AARS, Alanine--tRNA ligase in Oryctolagus cuniculus [G1SW24]

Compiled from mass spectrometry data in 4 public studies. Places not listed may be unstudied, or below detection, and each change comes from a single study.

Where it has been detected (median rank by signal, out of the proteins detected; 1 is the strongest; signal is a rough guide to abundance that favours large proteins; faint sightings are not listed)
heart left ventricle | rank 730 of 4300 (1 study)
liver (Oryctolagus cuniculus with Rabbit haemorrhagic disease virus) | rank 780 of 1200 (1 study)

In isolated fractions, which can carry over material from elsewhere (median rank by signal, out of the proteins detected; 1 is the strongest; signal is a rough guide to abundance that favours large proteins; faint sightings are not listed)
sperm, membranes | rank 130 of 680 (1 study)
brain, extracellular vesicles | rank 260 of 1600 (1 study)